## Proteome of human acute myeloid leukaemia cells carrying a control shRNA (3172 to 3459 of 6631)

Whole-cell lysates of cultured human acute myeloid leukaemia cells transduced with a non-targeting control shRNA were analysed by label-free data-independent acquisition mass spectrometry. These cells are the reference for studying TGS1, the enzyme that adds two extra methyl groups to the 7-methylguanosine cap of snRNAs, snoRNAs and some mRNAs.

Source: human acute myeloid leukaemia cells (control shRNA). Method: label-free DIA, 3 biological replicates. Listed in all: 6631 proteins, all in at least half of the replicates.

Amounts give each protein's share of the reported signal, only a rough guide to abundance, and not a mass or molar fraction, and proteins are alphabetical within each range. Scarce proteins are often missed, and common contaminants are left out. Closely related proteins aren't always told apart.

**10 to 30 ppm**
  AAK1
  ABCB7
  ACOX3
  ACP2
  ACTR1A
  AFDN
  AHNAK
  AKR1C2
  ALDH16A1
  AMDHD2
  ANAPC10
  ANKRD44
  ANKZF1
  AP1S1
  APEH
  ARFGEF1
  ASCC2
  ATP2A3
  ATXN2
  BAG3
  BECN1
  BLVRB
  BRK1
  CAMK1
  CAMK1D
  CAMSAP1
  CANT1
  CARD9
  CAST
  CCDC51
  CCDC59
  CCP110
  CCR1
  CDK9
  CEP250
  CERT1
  CISD3
  CLCN7
  CLTB
  CMTR1
  COL1A1
  COMMD5
  COMMD8
  COQ6
  CPM
  CREBBP
  CREG1
  CST3
  CTNND1
  CYTH1/CYTH2
  DCAF7
  DCP1A
  DCUN1D5
  DDX10
  DDX41
  DDX52
  DDX56
  DEGS1
  DENND10P1/DENND10
  DHX37
  DHX38
  DLGAP5
  DROSHA
  DUSP3
  DYRK1A
  ECI2
  EEFSEC
  EIPR1
  ELP4
  EMC7
  EOGT
  ERGIC1
  ERGIC3
  FADS2
  FARS2
  FCGR1A
  FCSK
  FERMT1
  FHL3
  FKBP9
  FLAD1
  FOXK1
  FSCN1
  GATAD2A
  GGA1
  GHITM
  GIGYF1
  GNPAT
  GOLIM4
  GORASP2
  GPHN
  GSDMD
  GSE1
  GTF2A1
  GTF2A2
  GTF2F2
  GTF2H2/GTF2H2C
  GTF2H3
  HELZ
  HELZ2
  HMMR
  HSCB
  HSDL1
  HSPA2
  IDI1
  IMP3
  IREB2
  KCTD16
  KIN
  L2HGDH
  LARP4
  LRMDA
  LRRC14
  LRRC8D
  LSM8
  MAP2K3
  MAP7D1
  MAPK9
  MARK2
  MEAF6
  MED20
  MED4
  MED6
  MEF2D
  METTL13
  METTL2A
  MICOS13
  MORC2
  MRM3
  MRPL30
  MSH2
  MTM1
  MTMR9
  NAA20
  NCAPD2
  NCKIPSD
  NDEL1/NDE1
  NDUFAB1
  NDUFB6
  NEU1
  NGLY1
  NIBAN2
  NOL10
  NOL8
  NOM1
  NOSIP
  NRBP1
  NSRP1
  NSUN5
  NSUN6
  NT5C3A
  NT5DC1
  NUB1
  NUBP2
  NUDT2
  NUP58
  NUP62
  NUP93
  NXT2
  ODF2
  OXA1L
  PARVG
  PATL1
  PDCL
  PHF10
  PIK3CD
  PIK3CG
  PITPNA
  PLA2G15
  PMF1
  POLR2C
  POLR3F
  POLR3K
  PPIE
  PPIL2
  PPIL3
  PPP1R10
  PPP2R5C
  PPP4R2
  PRAF2
  PRIM2
  PRPF38B
  PRRC2B
  PRXL2A
  PSAP
  PSD4
  PSME4
  PTPN2
  PTPRF
  PUDP
  PVR
  PYCR1
  RAB11FIP1
  RAB13
  RABGEF1
  RAF1
  RASSF2
  RASSF4
  RCOR3
  RECQL
  RIOK3
  RIOX1
  RNASE2
  RNF214
  RPRD2
  RRP15
  RRP36
  RRP7A
  RSBN1
  RUSF1
  SAAL1
  SCYL1
  SDE2
  SEPHS2
  SFMBT2
  SGTA
  SH3BP1
  SLC12A9
  SLC25A19
  SLC25A46
  SLC35B2
  SMAD2
  SMAD3/SMAD2
  SMAD4
  SMAP2
  SMARCA2/SMARCA4
  SMARCA4
  SMARCE1
  SMYD3
  SNAP23
  SPEN
  SPG21
  ST3GAL1
  STK3
  STOM
  STX12
  STX18
  STX8
  SUMF1
  SUMO2
  SURF1
  SURF2
  TDRD7
  TERF2IP
  TFIP11
  THOC2
  THOC6
  THUMPD3
  TLE3
  TMCO1
  TMED3
  TMEM35B
  TMEM63A
  TMEM68
  TOE1
  TRAPPC2L
  TRAPPC9
  TRIM4
  TRIM56
  TRIR
  TRMT1
  TRMT5
  TSC2
  TXLNG
  TXN2
  TYMS
  TYW3
  UBR5
  USP19
  UTP23
  VARS2
  VHL
  VPS11
  VPS33A
  VPS35L
  WARS2
  WDR11
  WDR44
  WDR48
  WNK1
  WWP2
  YJU2
  YTHDF1
  ZCCHC3
  ZDHHC20
  ZMAT2
  ZNF830
  ZNG1B